5564865, Uncharacterized protein, Aedes aegypti [A0A6S4FNC5]

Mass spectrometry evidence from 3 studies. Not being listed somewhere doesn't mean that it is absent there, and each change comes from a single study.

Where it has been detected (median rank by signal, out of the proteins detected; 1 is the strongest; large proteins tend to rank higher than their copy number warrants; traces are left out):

* testis (Aedes aegypti with Wolbachia pipientis) [#430 of 2400 (1 study)]
* Aag-2 cells [#410 of 1400 (1 study)]
* Aag-2 cells (Aedes aegypti with Chikungunya virus) [#410 of 1300 (1 study)]
* larva [#480 of 860 (1 study)]

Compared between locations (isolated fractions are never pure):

* early embryo vs testis, in Aedes aegypti: 18x lower (n=3)